Title: Cer 42:1;O3

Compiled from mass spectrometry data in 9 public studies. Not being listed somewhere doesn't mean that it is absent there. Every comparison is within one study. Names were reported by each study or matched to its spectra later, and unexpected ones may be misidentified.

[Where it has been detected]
• blood plasma (Homo sapiens) — 2 studies
• tongue (Homo sapiens) — 1 study
• HCT116 cells (Homo sapiens) — 1 study
• umbilical cord blood plasma (Homo sapiens) — 1 study
• cord blood plasma (Homo sapiens) — 1 study
• RCC4 cells (Homo sapiens) — 1 study
• brain (Mesocricetus auratus) — 1 study
• liver (Mus musculus) — 1 study
• heart (Mus musculus) — 1 study
• bone marrow-derived macrophages (Mus musculus) — 1 study

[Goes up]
• high fat diet vs control diet, in Chchd10 S55L mutant mice, in serum of 250-day-old female mice: 2.4x (n=6)
• outer layer of 3D spheroid vs 2D monolayer, in human HCT 116 colon carcinoma cells: 2.2x (n=4)
• high fat diet vs control diet, in CHCHD10 S55L heterozygous mice, in heart of 75-day-old mice: 1.7x (n=8)

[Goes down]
• LPS plus IFNγ vs untreated, in bone marrow-derived macrophages from mice: 1.6x (n=4)

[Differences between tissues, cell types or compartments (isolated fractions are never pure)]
• cord blood vs first trimester maternal plasma, in Homo sapiens: 1.5x lower (n=44)